## OsJ_26862 (indole-3-glycerol-phosphate synthase) in Oryza sativa

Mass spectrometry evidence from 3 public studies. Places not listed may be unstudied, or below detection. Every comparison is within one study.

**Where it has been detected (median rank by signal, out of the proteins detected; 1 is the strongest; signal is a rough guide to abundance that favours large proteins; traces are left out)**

seed  #350 of 6000 (1 study)
leaf  #1200 of 7800 (3 studies, 680 to 1500)

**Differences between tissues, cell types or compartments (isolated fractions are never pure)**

Oryza sativa | seed vs leaf | 2.5× higher (n=3)